Saccharomyces cerevisiae TOM6 (Mitochondrial import receptor subunit TOM6)

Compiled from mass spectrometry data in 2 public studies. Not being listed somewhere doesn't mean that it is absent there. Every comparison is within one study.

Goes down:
Saccharomyces cerevisiae cells | 30 min recovery vs YPE growth, wild type | 1.7× (n=3)
Saccharomyces cerevisiae cells | 2 h recovery vs YPE growth, wild type | 2× (n=3)
clarified lysate of Saccharomyces cerevisiae BY4742 cells from log-phase culture | desiccated and rehydrated soluble fraction vs total lysate | quantified only in total lysate (n=3)